## BDH1A – Uncharacterized protein in Gallus gallus [A0A8V0YU17]

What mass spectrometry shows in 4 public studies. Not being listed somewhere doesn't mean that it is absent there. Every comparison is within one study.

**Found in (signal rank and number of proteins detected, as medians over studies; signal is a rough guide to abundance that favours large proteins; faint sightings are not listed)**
chondrogenic micromass culture: no. 160 of 5900 (1 study)
brain: no. 220 of 6300 (1 study)
midbrain: no. 880 of 5800 (1 study)

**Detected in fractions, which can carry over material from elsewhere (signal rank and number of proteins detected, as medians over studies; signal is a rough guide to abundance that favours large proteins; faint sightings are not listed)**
DT40 cells, chromatin: no. 930 of 4200 (1 study)

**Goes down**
day 15 vs day 1 of chondrogenic culture [chondrogenic micromass cultures from chicken embryonic limb bud chondroprogenitor cells]: 2.6x (n=3)
day 6 vs day 1 of chondrogenic culture [chondrogenic micromass cultures from chicken embryonic limb bud chondroprogenitor cells]: 2.2x (n=3)